# moeA Molybdopterin molybdenumtransferase, Escherichia coli [P12281]

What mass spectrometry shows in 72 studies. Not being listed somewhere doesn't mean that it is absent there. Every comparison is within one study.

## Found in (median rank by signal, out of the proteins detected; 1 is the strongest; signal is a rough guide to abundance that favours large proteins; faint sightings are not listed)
cultured cells (Escherichia coli with Eggerthella lenta) — #380 of 1300 (1 study)
cultured cells (Escherichia coli with Escherichia phage hildybeyeler) — #640 of 2400 (1 study)
cultured cells — #670 of 1800 (60 studies, middle half 590 to 740)
adhered cells — #600 of 1000 (1 study)
cultured cells (Escherichia coli with Escherichia virus T7) — #1000 of 2700 (1 study)
biofilm — #900 of 2100 (2 studies, 730 to 1100)
cultured cells (Escherichia coli with Piromyces finnis) — #820 of 1600 (1 study)
SNU-C5 cells (Homo sapiens with Escherichia coli) — #6400 of 9100 (1 study)

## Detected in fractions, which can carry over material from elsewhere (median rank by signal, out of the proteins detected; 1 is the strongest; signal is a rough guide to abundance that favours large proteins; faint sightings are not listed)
culture medium (Escherichia phage lambda with Escherichia coli) — #260 of 1500 (1 study)
cultured cells, soluble high molecular weight fraction — #480 of 1800 (1 study)
cultured cells, soluble fraction — #620 of 2100 (1 study)

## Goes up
90 min outgrowth vs stationary phase (0 min) — Escherichia coli K-12 cells growing in LB — 2-fold (n=2)
EPEC-1 TirAA infection (2 h) vs uninfected — human SNU-C5 colorectal cancer cells — 30-fold (n=2)

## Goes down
L31 deletion vs wild type — Escherichia coli K-12 MG1655 cells — 1.6-fold (n=3)
reduced CM-AMP1 (sub-lethal) vs untreated — Escherichia coli K-12 cultures — 1.8-fold (n=5)

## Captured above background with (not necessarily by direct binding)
PL8 probe enrichment vs DMSO — probe-labelled proteins enriched from live Escherichia coli K12 ΔpdxJ cells — 2.4-fold (n=3)
phosphohistidine analog probe pull-down vs methyl control probe pull-down — photoaffinity probe streptavidin pull-downs from Escherichia coli K-12 lysate — 2.3-fold (n=3)